**stx4 (Placental syntaxin 4A), Danio rerio**

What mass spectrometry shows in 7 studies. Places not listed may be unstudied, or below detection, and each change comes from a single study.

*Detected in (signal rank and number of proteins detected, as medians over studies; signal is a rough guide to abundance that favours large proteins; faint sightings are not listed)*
* liver  no. 1600 of 5200 (1 study)
* ventricle  no. 1700 of 5000 (1 study)
* PAC2 cells  no. 2000 of 6400 (1 study)
* atrium  no. 2000 of 5300 (1 study)
* larval trunk  no. 2400 of 5700 (1 study)
* embryo  no. 2000 of 3800 (1 study)
* sperm  no. 2500 of 4700 (1 study)
* larva  no. 2800 of 6000 (1 study)